Title: DEACI_4024 – Small, acid-soluble spore proteins, alpha/beta type in Acididesulfobacillus acetoxydans

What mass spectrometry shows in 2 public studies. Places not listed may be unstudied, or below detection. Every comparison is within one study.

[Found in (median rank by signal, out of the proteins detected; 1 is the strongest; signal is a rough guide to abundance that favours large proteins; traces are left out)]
* cultured cells [rank 80 of 1500 (1 study)]

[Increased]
* pH 3.9 vs pH 5.0 growth — Acididesulfobacillus acetoxydans strain INE biomass grown in batch bioreactors on glycerol and sulfate — 2.2x (n=2)

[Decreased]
* nitrate vs sulfate as electron acceptor — Acididesulfobacillus acetoxydans cultures — 12x (n=4)